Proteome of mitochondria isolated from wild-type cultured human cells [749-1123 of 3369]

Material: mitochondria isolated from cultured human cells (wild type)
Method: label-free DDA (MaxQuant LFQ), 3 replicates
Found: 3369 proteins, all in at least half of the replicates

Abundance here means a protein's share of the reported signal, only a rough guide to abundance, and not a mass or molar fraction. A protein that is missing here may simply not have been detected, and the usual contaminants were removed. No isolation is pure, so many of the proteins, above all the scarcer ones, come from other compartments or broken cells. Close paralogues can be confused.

749. Probable cysteine--tRNA ligase, mitochondrial (CARS2): 0.025%
750. Cytochrome c oxidase subunit 7A2-like, mitochondrial (COX7A2L): 0.025%
751. Vigilin (HDLBP): 0.025%
752. Thioredoxin domain-containing protein 12 (TXNDC12): 0.025%
753. ADP-ribosylation factor-like protein 8B (ARL8B): 0.025%
754. 5'-nucleotidase domain-containing protein 2 (NT5DC2): 0.025%
755. Protoporphyrinogen oxidase (PPOX): 0.024%
756. Guanylate kinase (GUK1): 0.024%
757. Transgelin-2 (TAGLN2): 0.024%
758. DnaJ homolog subfamily C member 10 (DNAJC10): 0.024%
759. Phosphoglycerate mutase 1 (PGAM1): 0.024%
760. Phosphoglycerate kinase 1 (PGK1): 0.024%
761. NADH dehydrogenase [ubiquinone] 1 beta subcomplex subunit 2, mitochondrial (NDUFB2): 0.024%
762. Nicastrin (NCSTN): 0.024%
763. Serine/threonine-protein phosphatase 2A 65 kDa regulatory subunit A alpha isoform (PPP2R1A): 0.024%
764. Mitochondrial import inner membrane translocase subunit Tim17-B (TIMM17B): 0.024%
765. Procollagen-lysine,2-oxoglutarate 5-dioxygenase 1 (PLOD1): 0.024%
766. Heme oxygenase 2 (HMOX2): 0.024%
767. Large ribosomal subunit protein mL64 (GADD45GIP1): 0.024%
768. GTPase Era, mitochondrial (ERAL1): 0.024%
769. Small ribosomal subunit protein uS12m (MRPS12): 0.024%
770. Pyruvate carboxylase, mitochondrial (PC): 0.023%
771. Elongation factor 1-gamma (EEF1G): 0.023%
772. Complex I assembly factor ACAD9, mitochondrial (ACAD9): 0.023%
773. Lipoamide acyltransferase component of branched-chain alpha-keto acid dehydrogenase complex, mitochondrial (DBT): 0.023%
774. Heterogeneous nuclear ribonucleoprotein K (HNRNPK): 0.023%
775. Transmembrane emp24 domain-containing protein 9 (TMED9): 0.023%
776. Small nuclear ribonucleoprotein F (SNRPF): 0.023%
777. 2-methoxy-6-polyprenyl-1,4-benzoquinol methylase, mitochondrial (COQ5): 0.023%
778. Xaa-Pro aminopeptidase 3 (XPNPEP3): 0.023%
779. Saccharopine dehydrogenase-like oxidoreductase (SCCPDH): 0.023%
780. GTP-binding protein 10 (GTPBP10): 0.023%
781. Mitochondrial Rho GTPase 2 (RHOT2): 0.023%
782. Prenylcysteine oxidase 1 (PCYOX1): 0.023%
783. Ras-related protein Rab-14 (RAB14): 0.023%
784. Heterogeneous nuclear ribonucleoprotein M (HNRNPM): 0.023%
785. Ubiquinone biosynthesis monooxygenase COQ6, mitochondrial (COQ6): 0.023%
786. Very-long-chain 3-oxoacyl-CoA reductase (HSD17B12): 0.023%
787. Vesicle-fusing ATPase (NSF): 0.023%
788. Ras-related protein Rab-5B (RAB5B): 0.023%
789. Insulin-like growth factor 2 mRNA-binding protein 1 (IGF2BP1): 0.023%
790. Large ribosomal subunit protein uL16m (MRPL16): 0.023%
791. Holocytochrome c-type synthase (HCCS): 0.023%
792. Macrophage migration inhibitory factor (MIF): 0.023%
793. Malectin (MLEC): 0.023%
794. Deoxyribonuclease-2-alpha (DNASE2): 0.023%
795. F-actin-capping protein subunit alpha-1 (CAPZA1): 0.023%
796. Small ribosomal subunit protein mS33 (MRPS33): 0.022%
797. DnaJ homolog subfamily C member 11 (DNAJC11): 0.022%
798. SERPINE1 mRNA-binding protein 1 (SERBP1): 0.022%
799. Acyl-coenzyme A thioesterase 8 (ACOT8): 0.022%
800. Heat shock 70 kDa protein 13 (HSPA13): 0.022%
801. Cytochrome b5 (CYB5A): 0.022%
802. 3-ketodihydrosphingosine reductase (KDSR): 0.022%
803. Mitochondrial chaperone BCS1 (BCS1L): 0.022%
804. Eukaryotic translation initiation factor 1 (EIF1): 0.022%
805. Phosphatidylinositol-3-phosphatase SAC1 (SACM1L): 0.022%
806. Regulator of microtubule dynamics protein 1 (RMDN1): 0.022%
807. 14-3-3 protein zeta/delta (YWHAZ): 0.022%
808. Carboxypeptidase D (CPD): 0.022%
809. Cathepsin B (CTSB): 0.022%
810. Multifunctional procollagen lysine hydroxylase and glycosyltransferase LH3 (PLOD3): 0.022%
811. Translocon-associated protein subunit gamma (SSR3): 0.022%
812. Cellular tumor antigen p53 (TP53): 0.022%
813. Septin-11 (SEPTIN11): 0.022%
814. Serine/threonine-protein kinase TAO1 (TAOK1): 0.022%
815. Poly(rC)-binding protein 2 (PCBP2): 0.022%
816. Atypical kinase COQ8A, mitochondrial (COQ8A): 0.022%
817. Inactive C-alpha-formylglycine-generating enzyme 2 (SUMF2): 0.022%
818. Ribonuclease T2 (RNASET2): 0.022%
819. Phosphatidate cytidylyltransferase, mitochondrial (TAMM41): 0.022%
820. Core histone macro-H2A.1 (MACROH2A1): 0.022%
821. Peptidyl-prolyl cis-trans isomerase NIMA-interacting 4 (PIN4): 0.022%
822. 3-mercaptopyruvate sulfurtransferase (MPST): 0.022%
823. Ras-related protein Rab-2A (RAB2A): 0.022%
824. Ras-related protein Rab-1A (RAB1A): 0.022%
825. Mannose-P-dolichol utilization defect 1 protein (MPDU1): 0.022%
826. Syntaxin-7 (STX7): 0.022%
827. Profilin-1 (PFN1): 0.021%
828. Hexokinase-1 (HK1): 0.021%
829. Keratin, type I cytoskeletal 19 (KRT19): 0.021%
830. Large ribosomal subunit protein mL52 (MRPL52): 0.021%
831. Mitochondrial disaggregase (CLPB): 0.021%
832. Mitochondrial dicarboxylate carrier (SLC25A10): 0.021%
833. Lysosomal alpha-mannosidase (MAN2B1): 0.021%
834. FAS-associated factor 2 (FAF2): 0.021%
835. Transport and Golgi organization protein 1 homolog (MIA3): 0.021%
836. Transforming protein RhoA (RHOA): 0.021%
837. Peptidyl-prolyl cis-trans isomerase FKBP2 (FKBP2): 0.021%
838. Actin-related protein 3 (ACTR3): 0.021%
839. ATP-binding cassette sub-family B member 10, mitochondrial (ABCB10): 0.021%
840. Cysteine and glycine-rich protein 2 (CSRP2): 0.021%
841. Evolutionarily conserved signaling intermediate in Toll pathway, mitochondrial (ECSIT): 0.021%
842. Glutamyl-tRNA(Gln) amidotransferase subunit B, mitochondrial (GATB): 0.021%
843. Nucleobindin-2 (NUCB2): 0.021%
844. MICOS complex subunit MIC25 (CHCHD6): 0.021%
845. CDK5 regulatory subunit-associated protein 3 (CDK5RAP3): 0.021%
846. HIG1 domain family member 1A, mitochondrial (HIGD1A): 0.021%
847. Large ribosomal subunit protein bL9m (MRPL9): 0.021%
848. Protein transport protein Sec61 subunit gamma (SEC61G): 0.021%
849. Syntaxin-4 (STX4): 0.02%
850. Rho-related GTP-binding protein RhoG (RHOG): 0.02%
851. Beta-hexosaminidase subunit alpha (HEXA): 0.02%
852. Protein disulfide-isomerase TMX3 (TMX3): 0.02%
853. Lactadherin (MFGE8): 0.02%
854. 2-oxoadipate dehydrogenase complex component E1 (DHTKD1): 0.02%
855. Plakophilin-2 (PKP2): 0.02%
856. Dystrophin (DMD): 0.02%
857. Nucleosome assembly protein 1-like 1 (NAP1L1): 0.02%
858. Radixin (RDX): 0.02%
859. Inactive tyrosine-protein kinase 7 (PTK7): 0.02%
860. Cytochrome P450 20A1 (CYP20A1): 0.02%
861. tRNA N6-adenosine threonylcarbamoyltransferase, mitochondrial (OSGEPL1): 0.02%
862. Signal recognition particle 9 kDa protein (SRP9): 0.02%
863. Synaptojanin-2-binding protein (SYNJ2BP): 0.02%
864. Alpha-ketoglutarate dehydrogenase component 4 (KGD4): 0.02%
865. FERM, ARHGEF and pleckstrin domain-containing protein 1 (FARP1): 0.02%
866. RCC1-like G exchanging factor-like protein (RCC1L): 0.02%
867. Endoplasmic reticulum transmembrane helix translocase (ATP13A1): 0.02%
868. Hydroxyacylglutathione hydrolase, mitochondrial (HAGH): 0.02%
869. NADPH-dependent 3-demethoxyubiquinone 3-hydroxylase, mitochondrial (COQ7): 0.02%
870. Calcium-binding and coiled-coil domain-containing protein 2 (CALCOCO2): 0.019%
871. Heterogeneous nuclear ribonucleoprotein Q (SYNCRIP): 0.019%
872. Catechol O-methyltransferase (COMT): 0.019%
873. Ribosome-releasing factor 2, mitochondrial (GFM2): 0.019%
874. Surfeit locus protein 4 (SURF4): 0.019%
875. ATP-dependent RNA helicase A (DHX9): 0.019%
876. Methylcrotonoyl-CoA carboxylase subunit alpha, mitochondrial (MCCC1): 0.019%
877. Small ribosomal subunit protein mS25 (MRPS25): 0.019%
878. CDGSH iron-sulfur domain-containing protein 1 (CISD1): 0.019%
879. Pyruvate dehydrogenase protein X component, mitochondrial (PDHX): 0.019%
880. Sphingosine-1-phosphate lyase 1 (SGPL1): 0.019%
881. Amine oxidase [flavin-containing] A (MAOA): 0.019%
882. Transferrin receptor protein 1 (TFRC): 0.019%
883. X-ray repair cross-complementing protein 6 (XRCC6): 0.019%
884. LRP chaperone MESD (MESD): 0.019%
885. Putative ribosomal protein eL39-like 5 (RPL39P5/RPL39): 0.019%
886. Mitochondrial Rho GTPase 1 (RHOT1): 0.019%
887. Dihydroorotate dehydrogenase (quinone), mitochondrial (DHODH): 0.019%
888. Ras-related protein Rab-34 (RAB34): 0.019%
889. V-type proton ATPase subunit d 1 (ATP6V0D1): 0.019%
890. Protein-L-isoaspartate(D-aspartate) O-methyltransferase (PCMT1): 0.019%
891. Heterogeneous nuclear ribonucleoproteins C1/C2 (HNRNPC): 0.019%
892. Prolyl 3-hydroxylase 1 (P3H1): 0.019%
893. Tudor and KH domain-containing protein (TDRKH): 0.019%
894. Reticulon-4 (RTN4): 0.019%
895. Cytochrome c oxidase assembly factor 7 (COA7): 0.019%
896. [Pyruvate dehydrogenase (acetyl-transferring)] kinase isozyme 3, mitochondrial (PDK3): 0.019%
897. OCIA domain-containing protein 2 (OCIAD2): 0.019%
898. THO complex subunit 4 (ALYREF): 0.019%
899. Serine/threonine-protein phosphatase PP1-alpha catalytic subunit (PPP1CA): 0.019%
900. Serine hydrolase BPHL (BPHL): 0.019%
901. Endoplasmic reticulum junction formation protein lunapark (LNPK): 0.019%
902. Secretory carrier-associated membrane protein 2 (SCAMP2): 0.018%
903. Guanine nucleotide-exchange factor SEC12 (PREB): 0.018%
904. ADP-ribosylation factor-like protein 8A (ARL8A): 0.018%
905. Dystonin (DST): 0.018%
906. ATP-dependent RNA helicase DDX1 (DDX1): 0.018%
907. Histidine--tRNA ligase, mitochondrial (HARS2): 0.018%
908. Ankyrin repeat and LEM domain-containing protein 2 (ANKLE2): 0.018%
909. BLOC-1-related complex subunit 7 (BORCS7): 0.018%
910. Retinol dehydrogenase 14 (RDH14): 0.018%
911. 45 kDa calcium-binding protein (SDF4): 0.018%
912. Cytochrome c oxidase subunit 1 (MT-CO1): 0.018%
913. High mobility group protein B2 (HMGB2): 0.018%
914. Heat shock protein HSP 90-alpha (HSP90AA1): 0.018%
915. CDGSH iron-sulfur domain-containing protein 2 (CISD2): 0.018%
916. HLA class I histocompatibility antigen, B alpha chain (HLA-B): 0.018%
917. Cancer-related nucleoside-triphosphatase (NTPCR): 0.018%
918. Sodium-coupled neutral amino acid symporter 2 (SLC38A2): 0.018%
919. Thioredoxin-related transmembrane protein 1 (TMX1): 0.018%
920. RNA-splicing ligase RtcB homolog (RTCB): 0.018%
921. Thymidylate synthase (TYMS): 0.018%
922. Dolichyl-phosphate beta-glucosyltransferase (ALG5): 0.018%
923. Phosphatidylinositol-binding clathrin assembly protein (PICALM): 0.017%
924. Putative peptidyl-tRNA hydrolase PTRHD1 (PTRHD1): 0.017%
925. Cyclin-dependent kinase 1 (CDK1): 0.017%
926. Eukaryotic peptide chain release factor subunit 1 (ETF1): 0.017%
927. ADP-ribosylation factor-like protein 6-interacting protein 1 (ARL6IP1): 0.017%
928. Lysosomal protective protein (CTSA): 0.017%
929. Methylglutaconyl-CoA hydratase, mitochondrial (AUH): 0.017%
930. Mitochondrial glutathione transporter SLC25A40 (SLC25A40): 0.017%
931. Prenylcysteine oxidase 1-like (PCYOX1L): 0.017%
932. Transcription factor BTF3 (BTF3): 0.017%
933. Small nuclear ribonucleoprotein Sm D1 (SNRPD1): 0.017%
934. Ceramide synthase 2 (CERS2): 0.017%
935. ER membrane protein complex subunit 10 (EMC10): 0.017%
936. Bifunctional glutamate/proline--tRNA ligase (EPRS1): 0.017%
937. Protein FAM162A (FAM162A): 0.017%
938. Pseudouridylate synthase TRUB1 (TRUB1): 0.017%
939. D-3-phosphoglycerate dehydrogenase (PHGDH): 0.017%
940. Synaptosomal-associated protein 23 (SNAP23): 0.017%
941. Membrane-associated progesterone receptor component 2 (PGRMC2): 0.017%
942. Polypyrimidine tract-binding protein 1 (PTBP1): 0.017%
943. Mitochondrial pyruvate carrier 2 (MPC2): 0.017%
944. Protein LYRIC (MTDH): 0.017%
945. Glutamyl-tRNA(Gln) amidotransferase subunit A, mitochondrial (QRSL1): 0.017%
946. Mitochondrial fission factor (MFF): 0.017%
947. tRNA (34-2'-O)-methyltransferase regulator WDR6 (WDR6): 0.017%
948. A disintegrin and metalloproteinase with thrombospondin motifs 1 (ADAMTS1): 0.017%
949. Cytochrome c oxidase assembly protein COX20, mitochondrial (COX20): 0.017%
950. Cytochrome c oxidase assembly protein COX11, mitochondrial (COX11): 0.017%
951. Small ribosomal subunit protein uS10m (MRPS10): 0.017%
952. Protein SET (SET/SETSIP): 0.017%
953. Cadherin-2 (CDH2): 0.017%
954. NPC intracellular cholesterol transporter 1 (NPC1): 0.017%
955. Protein RCC2 (RCC2): 0.017%
956. ATP-dependent RNA helicase SUPV3L1, mitochondrial (SUPV3L1): 0.017%
957. GTPase KRas (KRAS): 0.017%
958. Secretory carrier-associated membrane protein 3 (SCAMP3): 0.017%
959. Protein MIX23 (MIX23): 0.017%
960. Acyl-coenzyme A thioesterase 2, mitochondrial (ACOT2): 0.017%
961. Beta-2-microglobulin (B2M): 0.017%
962. Malonate--CoA ligase ACSF3, mitochondrial (ACSF3): 0.017%
963. Dolichyl-diphosphooligosaccharide--protein glycosyltransferase subunit MAGT1 (MAGT1): 0.017%
964. ELMO domain-containing protein 2 (ELMOD2): 0.017%
965. NADH dehydrogenase [ubiquinone] 1 beta subcomplex subunit 3 (NDUFB3): 0.017%
966. Activated RNA polymerase II transcriptional coactivator p15 (SUB1): 0.017%
967. PRA1 family protein 2 (PRAF2): 0.017%
968. Beta-2-syntrophin (SNTB2): 0.016%
969. Short-chain specific acyl-CoA dehydrogenase, mitochondrial (ACADS): 0.016%
970. Nuclear pore glycoprotein p62 (NUP62): 0.016%
971. Dehydrogenase/reductase SDR family member 7B (DHRS7B): 0.016%
972. FAST kinase domain-containing protein 2, mitochondrial (FASTKD2): 0.016%
973. NPC intracellular cholesterol transporter 2 (NPC2): 0.016%
974. TIR domain-containing adapter molecule 2 (TICAM2/TMED7): 0.016%
975. Ras GTPase-activating protein-binding protein 1 (G3BP1): 0.016%
976. Lysosomal Pro-X carboxypeptidase (PRCP): 0.016%
977. Tyrosine-protein kinase Lyn (LYN): 0.016%
978. NADH dehydrogenase [ubiquinone] 1 beta subcomplex subunit 7 (NDUFB7): 0.016%
979. Actin-related protein 2/3 complex subunit 2 (ARPC2): 0.016%
980. Tyrosine-protein phosphatase non-receptor type 13 (PTPN13): 0.016%
981. Squalene synthase (FDFT1): 0.016%
982. Ubiquitin-conjugating enzyme E2 G2 (UBE2G2): 0.016%
983. Ubiquitin-conjugating enzyme E2 N (UBE2N): 0.016%
984. Plexin-B2 (PLXNB2): 0.016%
985. Slit homolog 2 protein (SLIT2): 0.016%
986. Lipid scramblase CLPTM1L (CLPTM1L): 0.016%
987. Endoplasmic reticulum membrane protein complex subunit 7 (EMC7): 0.016%
988. Protein CREG1 (CREG1): 0.016%
989. Ephrin type-A receptor 7 (EPHA7): 0.016%
990. Protein O-glucosyltransferase 3 (POGLUT3): 0.016%
991. Plasminogen receptor (KT) (PLGRKT): 0.016%
992. Inhibitor of nuclear factor kappa-B kinase-interacting protein (IKBIP): 0.016%
993. LIM domain and actin-binding protein 1 (LIMA1): 0.016%
994. NAD(P)H-hydrate epimerase (NAXE): 0.016%
995. Ras-related protein Rab-13 (RAB13): 0.016%
996. CD59 glycoprotein (CD59): 0.016%
997. Protein CutA (CUTA): 0.016%
998. GPI-anchor transamidase component PIGS (PIGS): 0.016%
999. Protein preY, mitochondrial (PYURF): 0.016%
1000. Signal peptidase complex subunit 2 (SPCS2): 0.016%
1001. Mitochondrial amidoxime-reducing component 1 (MTARC1): 0.016%
1002. Serine/threonine-protein kinase TAO2 (TAOK2): 0.016%
1003. Mitochondrial inner membrane protein OXA1L (OXA1L): 0.016%
1004. Fatty acyl-CoA reductase 1 (FAR1): 0.016%
1005. ATP-citrate synthase (ACLY): 0.016%
1006. Triosephosphate isomerase (TPI1): 0.016%
1007. Large ribosomal subunit protein bL33m (MRPL33): 0.016%
1008. Protein 4.1 (EPB41): 0.016%
1009. Stromal cell-derived factor 2 (SDF2): 0.016%
1010. DNA-dependent protein kinase catalytic subunit (PRKDC): 0.016%
1011. Mitofusin-2 (MFN2): 0.016%
1012. Sterol O-acyltransferase 1 (SOAT1): 0.016%
1013. Calcium uptake protein 2, mitochondrial (MICU2): 0.016%
1014. Nuclear pore membrane glycoprotein 210 (NUP210): 0.015%
1015. Desmoplakin (DSP): 0.015%
1016. 2,4-dienoyl-CoA reductase [(3E)-enoyl-CoA-producing], mitochondrial (DECR1): 0.015%
1017. MARCKS-related protein (MARCKSL1): 0.015%
1018. NAD(P)H oxidoreductase RTN4IP1, mitochondrial (RTN4IP1): 0.015%
1019. Lipolysis-stimulated lipoprotein receptor (LSR): 0.015%
1020. Solute carrier family 12 member 2 (SLC12A2): 0.015%
1021. Stalled ribosome sensor GCN1 (GCN1): 0.015%
1022. Neugrin (NGRN): 0.015%
1023. Importin subunit alpha-1 (KPNA2): 0.015%
1024. Deoxyuridine 5'-triphosphate nucleotidohydrolase, mitochondrial (DUT): 0.015%
1025. Apoptosis regulator BAX (BAX): 0.015%
1026. V-type proton ATPase 116 kDa subunit a 1 (ATP6V0A1): 0.015%
1027. Chitinase domain-containing protein 1 (CHID1): 0.015%
1028. Plastin-3 (PLS3): 0.015%
1029. Beta-galactosidase (GLB1): 0.015%
1030. Pseudouridylate synthase 1 homolog (PUS1): 0.015%
1031. Small ribosomal subunit protein bS21m (MRPS21): 0.015%
1032. Peptide deformylase, mitochondrial (PDF): 0.015%
1033. Peripheral plasma membrane protein CASK (CASK): 0.015%
1034. Ephrin type-A receptor 2 (EPHA2): 0.015%
1035. Four and a half LIM domains protein 1 (FHL1): 0.015%
1036. Solute carrier family 2, facilitated glucose transporter member 3 (SLC2A3/SLC2A14): 0.015%
1037. Golgi apparatus protein 1 (GLG1): 0.015%
1038. Probable thioesterase PNKD (PNKD): 0.015%
1039. Nascent polypeptide-associated complex subunit alpha (NACA): 0.015%
1040. Mitochondrial tRNA-specific 2-thiouridylase 1 (TRMU): 0.015%
1041. V-type proton ATPase subunit S1 (ATP6AP1): 0.015%
1042. Transcription elongation regulator 1 (TCERG1): 0.015%
1043. Amyloid-beta precursor protein (APP): 0.015%
1044. Dystrobrevin alpha (DTNA): 0.015%
1045. Small ribosomal subunit protein uS3m (MRPS24): 0.015%
1046. Coronin-7 (CORO7): 0.015%
1047. Guanine nucleotide-binding protein G(i) subunit alpha-1 (GNAI1): 0.015%
1048. Polyadenylate-binding protein 1 (PABPC1/PABPC3): 0.015%
1049. Large ribosomal subunit protein mL42 (MRPL42): 0.015%
1050. F-actin-capping protein subunit beta (CAPZB): 0.015%
1051. Inactive hydroxysteroid dehydrogenase-like protein 1 (HSDL1): 0.014%
1052. Proton-coupled zinc antiporter SLC30A9, mitochondrial (SLC30A9): 0.014%
1053. Tropomyosin alpha-3 chain (TPM3): 0.014%
1054. Lysosomal alpha-glucosidase (GAA): 0.014%
1055. Protein NipSnap homolog 3A (NIPSNAP3A): 0.014%
1056. Protein PALS2 (PALS2): 0.014%
1057. Reticulon-3 (RTN3): 0.014%
1058. Protein transport protein Sec61 subunit alpha isoform 1 (SEC61A1): 0.014%
1059. Putative heat shock protein HSP 90-beta 2 (HSP90AB2P): 0.014%
1060. Elongation factor 1-delta (EEF1D): 0.014%
1061. Oligosaccharyltransferase complex subunit OSTC (OSTC): 0.014%
1062. GDH/6PGL endoplasmic bifunctional protein (H6PD): 0.014%
1063. Leucine--tRNA ligase, mitochondrial (LARS2): 0.014%
1064. Talin-1 (TLN1): 0.014%
1065. Phosphatidylinositol 4-phosphate 5-kinase type-1 alpha (PIP5K1A): 0.014%
1066. Cytoplasmic dynein 1 intermediate chain 2 (DYNC1I2): 0.014%
1067. Lysine--tRNA ligase (KARS1): 0.014%
1068. Protein S100-A10 (S100A10): 0.014%
1069. Transmembrane emp24 domain-containing protein 5 (TMED5): 0.014%
1070. Unconventional myosin-VI (MYO6): 0.014%
1071. Small ribosomal subunit protein uS15m (MRPS15): 0.014%
1072. SNARE-associated protein Snapin (SNAPIN): 0.014%
1073. Signal peptidase complex catalytic subunit SEC11A (SEC11A): 0.014%
1074. Aflatoxin B1 aldehyde reductase member 2 (AKR7A2): 0.014%
1075. Adhesion G protein-coupled receptor L2 (ADGRL2): 0.014%
1076. NADH-cytochrome b5 reductase 1 (CYB5R1): 0.014%
1077. Mitochondrial intermediate peptidase (MIPEP): 0.014%
1078. Fascin (FSCN1): 0.014%
1079. Protein FMC1 homolog (FMC1/LUC7L2): 0.014%
1080. Eukaryotic translation elongation factor 1 epsilon-1 (EEF1E1): 0.014%
1081. Signal recognition particle receptor subunit alpha (SRPRA): 0.014%
1082. Unconventional myosin-XVIIIa (MYO18A): 0.014%
1083. Ankycorbin (RAI14): 0.014%
1084. Endophilin-B1 (SH3GLB1): 0.014%
1085. DnaJ homolog subfamily C member 3 (DNAJC3): 0.014%
1086. Putative GTP-binding protein 6 (GTPBP6): 0.014%
1087. Protein RER1 (RER1): 0.014%
1088. Lysophosphatidylcholine acyltransferase 1 (LPCAT1): 0.014%
1089. Actin-related protein 2/3 complex subunit 4 (ARPC4): 0.014%
1090. 5-taurinomethyluridine-[tRNA] synthase subunit GTPB3, mitochondrial (GTPBP3): 0.014%
1091. Protein tweety homolog 3 (TTYH3): 0.014%
1092. Procollagen-lysine,2-oxoglutarate 5-dioxygenase 2 (PLOD2): 0.014%
1093. Iron-sulfur cluster transfer protein NUBPL (NUBPL): 0.014%
1094. Occludin (OCLN): 0.014%
1095. Peptidyl-prolyl cis-trans isomerase FKBP11 (FKBP11): 0.014%
1096. A-kinase anchor protein 1, mitochondrial (AKAP1): 0.014%
1097. Lipid droplet-regulating VLDL assembly factor AUP1 (AUP1): 0.014%
1098. Pyrroline-5-carboxylate reductase 1, mitochondrial (PYCR1): 0.014%
1099. CD166 antigen (ALCAM): 0.014%
1100. Mitochondrial inner membrane protein Mpv17 (MPV17): 0.014%
1101. Acyl-CoA-binding domain-containing protein 5 (ACBD5): 0.014%
1102. Phosphatidylinositol 4-kinase type 2-alpha (PI4K2A): 0.013%
1103. Centrosomal protein of 128 kDa (CEP128): 0.013%
1104. Actin-related protein 2/3 complex subunit 1A (ARPC1A): 0.013%
1105. Utrophin (UTRN): 0.013%
1106. Ras-related protein Rab-18 (RAB18): 0.013%
1107. Cell cycle control protein 50A (TMEM30A): 0.013%
1108. Large ribosomal subunit protein bL35m (MRPL35): 0.013%
1109. Surfeit locus protein 1 (SURF1): 0.013%
1110. Histone H2A type 2-B (H2AC21): 0.013%
1111. Translation factor GUF1, mitochondrial (GUF1): 0.013%
1112. Uncharacterized protein KIAA2013 (KIAA2013): 0.013%
1113. Tryptophan--tRNA ligase, mitochondrial (WARS2): 0.013%
1114. Glycine--tRNA ligase (GARS1): 0.013%
1115. Transmembrane emp24 domain-containing protein 4 (TMED4): 0.013%
1116. Succinate dehydrogenase assembly factor 3, mitochondrial (SDHAF3): 0.013%
1117. Butyrophilin subfamily 2 member A1 (BTN2A1): 0.013%
1118. Large ribosomal subunit protein bL34m (MRPL34): 0.013%
1119. Epoxide hydrolase 1 (EPHX1): 0.013%
1120. [Pyruvate dehydrogenase (acetyl-transferring)] kinase isozyme 1, mitochondrial (PDK1): 0.013%
1121. DnaJ homolog subfamily A member 1 (DNAJA1): 0.013%
1122. RNA transcription, translation and transport factor protein (RTRAF): 0.013%
1123. Sideroflexin-4 (SFXN4): 0.013%